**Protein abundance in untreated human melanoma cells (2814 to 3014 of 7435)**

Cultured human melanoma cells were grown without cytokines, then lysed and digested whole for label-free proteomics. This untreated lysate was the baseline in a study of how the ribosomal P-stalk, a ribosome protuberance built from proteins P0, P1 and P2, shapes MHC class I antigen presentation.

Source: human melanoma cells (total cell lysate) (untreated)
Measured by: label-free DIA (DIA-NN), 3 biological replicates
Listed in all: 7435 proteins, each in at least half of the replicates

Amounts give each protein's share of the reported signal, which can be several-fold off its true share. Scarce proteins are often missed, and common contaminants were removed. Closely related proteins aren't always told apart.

| symbol | protein | share (ppm) |
| --- | --- | --- |
| TRIM11 | E3 ubiquitin-protein ligase TRIM11 | 34 |
| SAMD9 | Sterile alpha motif domain-containing protein 9 | 34 |
| MAVS | Mitochondrial antiviral-signaling protein | 34 |
| ERC1 | ELKS/Rab6-interacting/CAST family member 1 | 34 |
| ERBIN | Erbin | 34 |
| S100A13 | Protein S100-A13 | 34 |
| ESF1 | ESF1 homolog | 34 |
| STX3 | Syntaxin-3 | 33 |
| VPS26B | Vacuolar protein sorting-associated protein 26B | 33 |
| ABI1 | Abl interactor 1 | 33 |
| NIPSNAP2 | Protein NipSnap homolog 2 | 33 |
| DSTYK | Dual serine/threonine and tyrosine protein kinase | 33 |
| C19orf12 | Protein C19orf12 | 33 |
| ZC3H7B | Zinc finger CCCH domain-containing protein 7B | 33 |
| EHBP1 | EH domain-binding protein 1 | 33 |
| FERMT2 | Fermitin family homolog 2 | 33 |
| UGCG | Ceramide glucosyltransferase | 33 |
| LACTB2 | Endoribonuclease LACTB2 | 33 |
| P4HA1 | Prolyl 4-hydroxylase subunit alpha-1 | 33 |
| CCZ1B/CCZ1 | Vacuolar fusion protein CCZ1 homolog B | 33 |
| DENND10 | DENN domain-containing protein 10 | 33 |
| MRPS25 | Small ribosomal subunit protein mS25 | 33 |
| UBQLN2 | Ubiquilin-2 | 33 |
| TTI2 | TELO2-interacting protein 2 | 33 |
| YAP1 | Transcriptional coactivator YAP1 | 33 |
| BTF3L4 | Transcription factor BTF3 homolog 4 | 33 |
| PVR | Poliovirus receptor | 33 |
| PITRM1 | Presequence protease, mitochondrial | 33 |
| LYSMD2 | LysM and putative peptidoglycan-binding domain-containing protein 2 | 33 |
| THOC5 | THO complex subunit 5 | 33 |
| NHLRC2 | NHL repeat-containing protein 2 | 33 |
| SF3B5 | Splicing factor 3B subunit 5 | 33 |
| POLR3B | DNA-directed RNA polymerase III subunit RPC2 | 33 |
| CNOT3 | CCR4-NOT transcription complex subunit 3 | 33 |
| MPI | Mannose-6-phosphate isomerase | 33 |
| TTC4 | Tetratricopeptide repeat protein 4 | 33 |
| SF3B6 | Splicing factor 3B subunit 6 | 33 |
| KIFC1 | Kinesin-like protein KIFC1 | 33 |
| MSI2 | RNA-binding protein Musashi homolog 2 | 33 |
| CDC42BPA | Serine/threonine-protein kinase MRCK alpha | 33 |
| ASH2L | Set1/Ash2 histone methyltransferase complex subunit ASH2 | 33 |
| CPSF2 | Cleavage and polyadenylation specificity factor subunit 2 | 33 |
| NUDT12 | NAD-capped RNA hydrolase NUDT12 | 33 |
| HDHD5 | Haloacid dehalogenase-like hydrolase domain-containing 5 | 33 |
| PAK1 | Serine/threonine-protein kinase PAK 1 | 33 |
| BECN1 | Beclin-1 | 33 |
| PPP2R5D | Serine/threonine-protein phosphatase 2A 56 kDa regulatory subunit delta isoform | 33 |
| GBP1 | Guanylate-binding protein 1 | 33 |
| PRIM2 | DNA primase large subunit | 33 |
| MPP1 | 55 kDa erythrocyte membrane protein | 33 |
| VAMP2/VAMP3 | Vesicle-associated membrane protein 2 | 33 |
| PIK3C2A | Phosphatidylinositol 4-phosphate 3-kinase C2 domain-containing subunit alpha | 33 |
| MEF2D | Myocyte-specific enhancer factor 2D | 33 |
| IMPACT | Protein IMPACT | 33 |
| ARMC1 | Armadillo repeat-containing protein 1 | 33 |
| VAC14 | Protein VAC14 homolog | 33 |
| UBR2 | E3 ubiquitin-protein ligase UBR2 | 33 |
| CRYL1 | Lambda-crystallin homolog | 33 |
| PGRMC2 | Membrane-associated progesterone receptor component 2 | 33 |
| GSPT2 | Eukaryotic peptide chain release factor GTP-binding subunit ERF3B | 33 |
| KTN1 | Kinectin | 33 |
| KYAT3 | Kynurenine--oxoglutarate transaminase 3 | 33 |
| THRAP3 | Thyroid hormone receptor-associated protein 3 | 33 |
| UQCRFS1 | Cytochrome b-c1 complex subunit Rieske, mitochondrial | 33 |
| TRAPPC9 | Trafficking protein particle complex subunit 9 | 33 |
| ATP2B4 | Plasma membrane calcium-transporting ATPase 4 | 32 |
| YTHDF2 | YTH domain-containing family protein 2 | 32 |
| CASP7 | Caspase-7 | 32 |
| SMAD4 | Mothers against decapentaplegic homolog 4 | 32 |
| FLAD1 | FAD synthase | 32 |
| ALKBH4 | Alpha-ketoglutarate-dependent dioxygenase alkB homolog 4 | 32 |
| CPD | Carboxypeptidase D | 32 |
| PAK4 | Serine/threonine-protein kinase PAK 4 | 32 |
| PDE6D | Retinal rod rhodopsin-sensitive cGMP 3',5'-cyclic phosphodiesterase subunit delta | 32 |
| SAFB | Scaffold attachment factor B1 | 32 |
| XPO4 | Exportin-4 | 32 |
| HMGN1 | Non-histone chromosomal protein HMG-14 | 32 |
| C2orf49 | Ashwin | 32 |
| ARK2N | Protein ARK2N | 32 |
| KIF1B | Kinesin-like protein KIF1B | 32 |
| OCIAD1 | OCIA domain-containing protein 1 | 32 |
| CAMK4 | Calcium/calmodulin-dependent protein kinase type IV | 32 |
| WIPF2 | WAS/WASL-interacting protein family member 2 | 32 |
| TRAM1 | Translocating chain-associated membrane protein 1 | 32 |
| RASA1 | Ras GTPase-activating protein 1 | 32 |
| YPEL5 | Protein yippee-like 5 | 32 |
| NPM3 | Nucleoplasmin-3 | 32 |
| TRUB1 | Pseudouridylate synthase TRUB1 | 32 |
| MAP2K6 | Dual specificity mitogen-activated protein kinase kinase 6 | 32 |
| NUP85 | Nuclear pore complex protein Nup85 | 32 |
| PRAF2 | PRA1 family protein 2 | 32 |
| PYCR3 | Pyrroline-5-carboxylate reductase 3 | 32 |
| BLOC1S2 | Biogenesis of lysosome-related organelles complex 1 subunit 2 | 32 |
| CHUK | Inhibitor of nuclear factor kappa-B kinase subunit alpha | 32 |
| LRRFIP2 | Leucine-rich repeat flightless-interacting protein 2 | 32 |
| TFB2M | Dimethyladenosine transferase 2, mitochondrial | 32 |
| PAK1IP1 | p21-activated protein kinase-interacting protein 1 | 32 |
| GGA2 | ADP-ribosylation factor-binding protein GGA2 | 32 |
| ZFAND1 | AN1-type zinc finger protein 1 | 32 |
| RANBP9 | Ran-binding protein 9 | 32 |
| HSPA14 | Heat shock 70 kDa protein 14 | 32 |
| MTMR1 | Phosphatidylinositol-3-phosphate phosphatase MTMR1 | 32 |
| CEP97 | Centrosomal protein of 97 kDa | 32 |
| VPS41 | Vacuolar protein sorting-associated protein 41 homolog | 32 |
| DPH5 | Diphthine methyl ester synthase | 32 |
| BAZ1A | Bromodomain adjacent to zinc finger domain protein 1A | 32 |
| POLE4 | DNA polymerase epsilon subunit 4 | 32 |
| ZNHIT6 | Box C/D snoRNA protein 1 | 32 |
| LAS1L | Ribosomal biogenesis protein LAS1L | 32 |
| DPY30 | Protein dpy-30 homolog | 32 |
| SLC4A2 | Anion exchange protein 2 | 32 |
| DCAF7 | DDB1- and CUL4-associated factor 7 | 32 |
| CDC42BPB | Serine/threonine-protein kinase MRCK beta | 32 |
| UPF2 | Regulator of nonsense transcripts 2 | 32 |
| AVL9 | Late secretory pathway protein AVL9 homolog | 32 |
| DAPK1 | Death-associated protein kinase 1 | 32 |
| VKORC1 | Vitamin K epoxide reductase complex subunit 1 | 32 |
| PNN | Pinin | 32 |
| CCDC93 | Coiled-coil domain-containing protein 93 | 32 |
| RABGAP1 | Rab GTPase-activating protein 1 | 31 |
| MMAB | Corrinoid adenosyltransferase MMAB | 31 |
| TTC27 | Tetratricopeptide repeat protein 27 | 31 |
| TMEM192 | Transmembrane protein 192 | 31 |
| C3 | Complement C3 | 31 |
| IFIT3 | Interferon-induced protein with tetratricopeptide repeats 3 | 31 |
| PTBP2 | Polypyrimidine tract-binding protein 2 | 31 |
| SHPK | Sedoheptulokinase | 31 |
| ALDH5A1 | Succinate-semialdehyde dehydrogenase, mitochondrial | 31 |
| PLCB3 | 1-phosphatidylinositol 4,5-bisphosphate phosphodiesterase beta-3 | 31 |
| WAPL | Wings apart-like protein homolog | 31 |
| ANXA4 | Annexin A4 | 31 |
| NUDT16 | U8 snoRNA-decapping enzyme | 31 |
| OSBP | Oxysterol-binding protein 1 | 31 |
| CPT2 | Carnitine O-palmitoyltransferase 2, mitochondrial | 31 |
| KCTD1 | BTB/POZ domain-containing protein KCTD1 | 31 |
| RAE1 | mRNA export factor RAE1 | 31 |
| FXR1 | RNA-binding protein FXR1 | 31 |
| HBS1L | HBS1-like protein | 31 |
| TMSB10 | Thymosin beta-10 | 31 |
| MAGEA10 | Melanoma-associated antigen 10 | 31 |
| CARMIL1 | F-actin-uncapping protein LRRC16A | 31 |
| ZC3H7A | Zinc finger CCCH domain-containing protein 7A | 31 |
| ARMC9 | LisH domain-containing protein ARMC9 | 31 |
| CERS2 | Ceramide synthase 2 | 31 |
| GORASP2 | Golgi reassembly-stacking protein 2 | 31 |
| GOPC | Golgi-associated PDZ and coiled-coil motif-containing protein | 31 |
| CHEK2 | Serine/threonine-protein kinase Chk2 | 31 |
| POLDIP2 | Polymerase delta-interacting protein 2 | 31 |
| HLA-DRB1 | HLA class II histocompatibility antigen, DRB1 beta chain | 31 |
| DNAJC13 | DnaJ homolog subfamily C member 13 | 31 |
| PCYOX1L | Prenylcysteine oxidase 1-like | 31 |
| MSTO1 | Protein misato homolog 1 | 31 |
| MORC2 | ATPase MORC2 | 31 |
| NAA30 | N-alpha-acetyltransferase 30 | 31 |
| PPP4R1 | Serine/threonine-protein phosphatase 4 regulatory subunit 1 | 31 |
| MINDY3 | Ubiquitin carboxyl-terminal hydrolase MINDY-3 | 31 |
| MAP1S | Microtubule-associated protein 1S | 31 |
| TBK1 | Serine/threonine-protein kinase TBK1 | 31 |
| TSPAN14 | Tetraspanin-14 | 31 |
| PPP4R2 | Serine/threonine-protein phosphatase 4 regulatory subunit 2 | 31 |
| APOE | Apolipoprotein E | 31 |
| ERLIN2 | Erlin-2 | 31 |
| TRAPPC2L | Trafficking protein particle complex subunit 2-like protein | 31 |
| MIEF1 | Mitochondrial dynamics protein MIEF1 | 31 |
| RPAP1 | RNA polymerase II-associated protein 1 | 31 |
| RAB1B | Ras-related protein Rab-1B | 31 |
| NUDT2 | Bis(5'-nucleosyl)-tetraphosphatase [asymmetrical] | 31 |
| LRRFIP1 | Leucine-rich repeat flightless-interacting protein 1 | 31 |
| POLR2G | DNA-directed RNA polymerase II subunit RPB7 | 31 |
| MYD88 | Myeloid differentiation primary response protein MyD88 | 31 |
| PHLPP1 | PH domain leucine-rich repeat-containing protein phosphatase 1 | 31 |
| TMEM43 | Transmembrane protein 43 | 31 |
| HERC1 | Probable E3 ubiquitin-protein ligase HERC1 | 31 |
| CST3 | Cystatin-C | 31 |
| ZFP91 | E3 ubiquitin-protein ligase ZFP91 | 31 |
| ARHGEF11 | Rho guanine nucleotide exchange factor 11 | 31 |
| RRM2B | Ribonucleoside-diphosphate reductase subunit M2 B | 30 |
| SCCPDH | Saccharopine dehydrogenase-like oxidoreductase | 30 |
| ZFYVE19 | Abscission/NoCut checkpoint regulator | 30 |
| CCNH | Cyclin-H | 30 |
| SIGMAR1 | Sigma non-opioid intracellular receptor 1 | 30 |
| ADO | 2-aminoethanethiol dioxygenase | 30 |
| POU2F1 | POU domain, class 2, transcription factor 1 | 30 |
| VPS35L | VPS35 endosomal protein-sorting factor-like | 30 |
| FRMD4A | FERM domain-containing protein 4A | 30 |
| NEMF | Ribosome quality control complex subunit NEMF | 30 |
| TMCO1 | Calcium load-activated calcium channel | 30 |
| FN3KRP | Ketosamine-3-kinase | 30 |
| RPL26L1 | Ribosomal protein uL24-like | 30 |
| DDX54 | ATP-dependent RNA helicase DDX54 | 30 |
| PIP4P2 | Type 2 phosphatidylinositol 4,5-bisphosphate 4-phosphatase | 30 |
| FANCD2 | Fanconi anemia group D2 protein | 30 |
| MACROD1 | ADP-ribose glycohydrolase MACROD1 | 30 |
| ZC3H15 | Zinc finger CCCH domain-containing protein 15 | 30 |
| IRF3 | Interferon regulatory factor 3 | 30 |
| NKRF | NF-kappa-B-repressing factor | 30 |
| GCFC2 | Intron Large complex component GCFC2 | 30 |
| ENDOD1 | Endonuclease domain-containing 1 protein | 30 |
| ILVBL | 2-hydroxyacyl-CoA lyase 2 | 30 |
| PPIL2 | RING-type E3 ubiquitin-protein ligase PPIL2 | 30 |
| MID1 | E3 ubiquitin-protein ligase Midline-1 | 30 |